Title: Haloferax volcanii transcription initiation factor TFB (tfb5)

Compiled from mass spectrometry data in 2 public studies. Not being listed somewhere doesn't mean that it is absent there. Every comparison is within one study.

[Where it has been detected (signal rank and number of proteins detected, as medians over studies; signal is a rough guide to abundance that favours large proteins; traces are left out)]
cultured cells	#950 of 2200 (1 study)

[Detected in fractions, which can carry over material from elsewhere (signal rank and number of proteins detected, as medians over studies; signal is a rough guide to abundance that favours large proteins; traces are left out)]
cultured cells, soluble fraction	#560 of 2200 (1 study)
cultured cells, membranes	#580 of 2200 (1 study)